## Spta1, Spectrin alpha chain, erythrocytic 1, Mus musculus [P08032]

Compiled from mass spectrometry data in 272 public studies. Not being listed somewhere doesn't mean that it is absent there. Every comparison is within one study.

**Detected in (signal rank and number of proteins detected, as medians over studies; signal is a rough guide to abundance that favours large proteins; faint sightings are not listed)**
reticulocytes	no. 4 of 2000 (1 study)
diaphragm	no. 160 of 6100 (1 study)
synovial fluid cells	no. 120 of 3100 (1 study)
femur	no. 260 of 6200 (1 study)
preosteoclasts	no. 250 of 5600 (1 study)
pelvis	no. 320 of 6100 (1 study)
mammary xenograft tumor (Homo sapiens with Mus musculus)	no. 380 of 8100 (1 study)
forearm bone	no. 360 of 6400 (1 study)
blood myeloid cells	no. 370 of 6000 (1 study)
spleen	no. 440 of 7000 (10 studies, middle half 160 to 830)
peritoneal mast cells	no. 380 of 4700 (1 study)
bone marrow	no. 340 of 2600 (5 studies, 51 to 890)
sperm	no. 470 of 4600 (2 studies, 250 to 680)
calvaria	no. 490 of 4600 (1 study)
kidney glomerulus	no. 690 of 8800 (1 study)
lung	no. 620 of 5400 (20 studies, middle half 220 to 1200)
blood plasma	no. 290 of 960 (5 studies, 96 to 840)
heart	no. 610 of 3400 (29 studies, middle half 290 to 920)
cerebral microvessels	no. 540 of 2300 (1 study)
right ventricle	no. 880 of 4800 (4 studies, 220 to 1900)
epididymal white adipose tissue	no. 960 of 5500 (2 studies, 910 to 1000)
left ventricle	no. 920 of 4700 (6 studies, 300 to 2000)
cardiomyocytes	no. 1000 of 5800 (2 studies, 630 to 1400)
gonadal adipose tissue	no. 1100 of 6400 (1 study)
aorta	no. 860 of 3600 (5 studies, 120 to 1300)
heart infarct border zone	no. 790 of 2900 (1 study)
tendon	no. 810 of 3000 (2 studies, 580 to 1000)
heart left ventricle	no. 990 of 4200 (5 studies, 100 to 1600)
kidney tubules	no. 1200 of 6100 (2 studies, 910 to 1500)
muscle	no. 910 of 3500 (2 studies, 220 to 1600)
visceral adipose tissue	no. 1200 of 6300 (2 studies, 350 to 2100)
adipose tissue	no. 1300 of 6500 (1 study)
lineage-negative bone marrow cells	no. 1000 of 4000 (1 study)
kidney cortex	no. 690 of 1800 (1 study)
kidney	no. 1200 of 5200 (19 studies, middle half 780 to 3000)
cochlea	no. 640 of 1300 (1 study)
subcutaneous adipose tissue	no. 1500 of 6200 (2 studies, 550 to 2500)
colon epithelial cells	no. 1600 of 7300 (2 studies, 1200 to 2000)
brown adipose tissue	no. 1200 of 3800 (8 studies, middle half 830 to 1500)
abscess interface (Mus musculus with Staphylococcus aureus)	no. 960 of 2200 (1 study)
liver	no. 1500 of 5100 (59 studies, middle half 760 to 2100)
alveolar macrophages	no. 1400 of 4000 (1 study)
kidney abscess (Mus musculus with Staphylococcus aureus)	no. 1000 of 2100 (1 study)
embryo head	no. 1900 of 7400 (1 study)
peritoneal exudate cells	no. 1600 of 4700 (1 study)
brain	no. 1900 of 6900 (15 studies, middle half 920 to 2700)
small mesenteric artery	no. 750 of 1100 (1 study)
neuroblastoma tumor	no. 2100 of 8200 (2 studies, 1100 to 3200)
forebrain	no. 2000 of 7600 (1 study)
right atrium	no. 1800 of 5500 (2 studies, 130 to 3500)
gastrocnemius muscle	no. 1600 of 4100 (3 studies, 84 to 1900)
cortical GFP-negative cells	no. 1400 of 3200 (1 study)
glomerulus	no. 1800 of 5000 (4 studies, 1400 to 3200)
left atrium	no. 1900 of 5300 (2 studies, 180 to 3500)
intestinal crypts	no. 1600 of 4100 (1 study)
thymus	no. 2300 of 7900 (2 studies, 1000 to 3500)
skeletal muscle	no. 1600 of 3700 (6 studies, 540 to 4300)
thoracic aorta	no. 1800 of 4400 (2 studies, 240 to 3300)
ventral tegmental area	no. 1500 of 3200 (1 study)
muscle-tendon junction	no. 1600 of 3400 (1 study)
posterior presomitic mesoderm	no. 2300 of 7400 (1 study)
soleus muscle	no. 1900 of 4900 (4 studies, 660 to 2600)
small intestine	no. 2100 of 5200 (1 study)
anterior presomitic mesoderm	no. 2600 of 7500 (1 study)
subcutaneous white adipose tissue	no. 2400 of 5900 (2 studies, 1300 to 3400)
prefrontal cortex	no. 2300 of 5600 (2 studies, 1900 to 2700)
gonadal white adipocytes	no. 2700 of 7600 (1 study)
brain endothelial cells	no. 2000 of 3700 (2 studies, 1100 to 2800)
submandibular gland	no. 2000 of 3900 (1 study)
spinal cord	no. 1900 of 3500 (3 studies, 540 to 3800)
dorsal root ganglion	no. 3000 of 7900 (3 studies, 240 to 4700)
thalamus	no. 3200 of 8800 (1 study)
somites	no. 3000 of 7500 (1 study)
back skin	no. 2100 of 3600 (1 study)
forepaw	no. 2100 of 3500 (1 study)
sublingual gland	no. 2300 of 3900 (1 study)
ovary	no. 3100 of 6900 (2 studies, 1500 to 4700)
cerebellum	no. 2700 of 4800 (4 studies, 1100 to 3900)
testis	no. 3600 of 7800 (4 studies, 2100 to 5100)
pericytes	no. 3000 of 5000 (1 study)
pancreas	no. 3700 of 7400 (2 studies, 3400 to 4000)
fetal liver HSPCs	no. 2600 of 3800 (1 study)
hypothalamus	no. 3400 of 6300 (3 studies, 3300 to 4200)
microglia	no. 3700 of 7200 (2 studies, 3400 to 4000)
circle of Willis	no. 2800 of 4000 (1 study)
pancreatic islets	no. 3300 of 5500 (1 study)
hippocampus	no. 3700 of 6600 (6 studies, 1900 to 5000)
stomach	no. 3900 of 7100 (1 study)
glomeruli	no. 4800 of 9700 (1 study)
large intestine	no. 4200 of 7300 (1 study)
liver sinusoidal endothelial cells	no. 4100 of 6500 (1 study)
splenic red pulp macrophages	no. 4300 of 6400 (1 study)

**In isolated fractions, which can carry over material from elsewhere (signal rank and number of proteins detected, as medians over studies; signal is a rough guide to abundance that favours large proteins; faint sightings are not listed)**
spleen, integral membranes	no. 4 of 2200 (1 study)
lung, integral membranes	no. 5 of 2200 (1 study)
heart, integral membranes	no. 15 of 1100 (1 study)
lung, soluble fraction	no. 89 of 1900 (1 study)
blood plasma, extracellular vesicles	no. 70 of 1100 (2 studies, 58 to 82)
brain, membranes	no. 140 of 4300 (2 studies, 140 to 150)
lung, insoluble fraction	no. 110 of 2000 (1 study)
striatum, synaptosomes	no. 290 of 7800 (1 study)
brown adipose tissue, mitochondria	no. 180 of 1500 (3 studies, 58 to 250)
heart, membranes	no. 320 of 3800 (2 studies, 100 to 530)
spinal cord, insoluble fraction	no. 400 of 3800 (1 study)
heart left ventricle, soluble fraction	no. 410 of 3800 (1 study)
cerebral cortex, synaptic fraction	no. 280 of 1700 (1 study)
lung, nuclear extract	no. 610 of 7400 (1 study)
hippocampus, synaptosomes	no. 690 of 5000 (1 study)
heart, mitochondria	no. 580 of 3000 (1 study)
lung, extracellular vesicles	no. 660 of 2600 (1 study)
cerebral cortex, synaptoneurosomes	no. 1300 of 8600 (1 study)
liver, cytoplasm	no. 1500 of 6600 (1 study)
kidney, nuclear extract	no. 1900 of 7200 (1 study)

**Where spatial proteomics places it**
mitochondrion (UniProt gives cytoplasm and cytoskeleton)	liver

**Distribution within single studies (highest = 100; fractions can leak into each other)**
right atrium 100, left atrium 78, right ventricle 35, left ventricle 27
tendon 100, skeletal muscle 24, muscle-tendon junction 14
kidney 100, liver 84, brain 44
bone marrow 100, spleen 93, lung 70, kidney 54, down to large intestine 6
dorsal root ganglion 100, sciatic nerve 90, paw skin 53, dorsal spinal cord 27

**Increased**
48 h of epiblast-like cell induction vs untreated [mouse embryonic stem cells (E14TG2a) differentiated towards epiblast-like cells]: 3.1× (n=4)
high-fat diet-induced obesity vs chow-fed control [inguinal white adipose tissue of adult male C57BL/6J mice]: 1.8× (n=5)
4 weeks vs 1 week of age [kidney of C57BL/6J mice]: 3.8× (n=10)
postnatal day 30 vs postnatal day 1, wild type [whole lenses of postnatal day 30 C57BL/6J mice vs whole lenses of postnatal day 1 C57BL/6J mice]: 1.7× (n=3)
CCl4 vs olive oil control [liver of male C57BL/6 mice]: 1.5× (n=3)
LPS vs untreated, in ROSA control knockout cells [RAW264.7-Dox-Cas9 mouse macrophage cells with Cas9 induced by doxycycline]: 1.5× (n=3)

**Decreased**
high-fat diet vs regular chow diet, 6 months [aorta of Ldlr-deficient mice]: 1.7× (n=4)
GATA-2 -77 enhancer mutant vs wild type [FACS-sorted blood progenitor cells from mice]: 8.2× (n=3)
4 weeks high-fat diet then 4 weeks chow vs 8 weeks regular chow [epididymal visceral white adipose tissue of mice]: 3.2× (n=5)
medium from Atg7 knockout adipocytes vs medium from wild type adipocytes, both on high-fat diet [medium conditioned for 24 h by gonadal white adipose tissue adipocytes from high-fat-diet-fed mice]: 2.9× (n=4)
Bud23 knockout (Mck-Cre) vs Cre-negative littermate control [hearts of 26-day-old Bud23 fl/fl mice]: 1.7× (n=3)
cardiac-specific Cox10 knockout vs wild type [heart of young mice]: 1.5× (n=5)
wild-type Citrobacter rodentium infection vs uninfected [intestinal epithelial cells isolated from the colon of mice]: 1.4× (n=2)
postnatal day 1 vs embryonic day 15.5, wild type [whole lenses of postnatal day 1 C57BL/6J mice vs whole lenses of embryonic day 15.5 C57BL/6J mice]: 1.3× (n=3)
NPLC0393 vs no NPLC0393, both with CCl4 [liver of male C57BL/6 mice]: 1.4× (n=3)
hepatocyte Tsc1 knockout vs wild type [livers of adult female mice after 24 h fasting]: 1.9× (n=4)
hepatocyte Tsc1 knockout with RagA GTP vs wild type [livers of adult female mice after 24 h fasting]: 3.4× (n=4)
bleomycin-induced fibrosis at day 28 vs healthy day 0 [lung tissue of mice]: 2× (n=4)
Mov10l1 conditional knockout vs littermate control [testes of adult mice]: 1.7× (n=5)
old (20 months) vs young (3 months) [ventricular septum of male C57BL/6J mice]: 1.7× (n=5)

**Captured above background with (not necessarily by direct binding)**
anti-Menin pull-down vs control IgG pull-down [cerebral cortex of E18.5 mouse embryos]: quantified only in Menin IP (n=2)

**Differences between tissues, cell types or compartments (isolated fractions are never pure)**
dorsal spinal cord vs dorsal root ganglia [Mus musculus]: 3.7× lower (n=6)
kidney vs brain [Mus musculus]: 2.3× higher (n=2)
kidney vs liver, ZT4 [Mus musculus nuclear extract]: 2.7× higher (n=3)
kidney vs liver, ZT7 [Mus musculus nuclear extract]: 2× higher (n=3)
left atrium vs left ventricle [heart tissue of mice]: 2.5× higher (n=3)
liver vs brain [Mus musculus]: 1.9× higher (n=2)
lung vs liver, ZT7 [Mus musculus nuclear extract]: 6.5× higher (n=3)
lung vs liver, ZT10 [Mus musculus nuclear extract]: 7.5× higher (n=3)
nucleus vs whole cell input [mouse neural stem cells]: 3× higher (n=4)
nucleus vs cytosol [mouse neural stem cells]: 2.3× higher (n=4)
right atrium vs right ventricle [heart tissue of mice]: 2.4× higher (n=3)
tendon vs central muscle [soleus muscle of mice, dissected into parts]: 3.9× higher (n=4)
tendon vs muscle-tendon junction [soleus muscle of mice, dissected into parts]: 6.7× higher (n=4)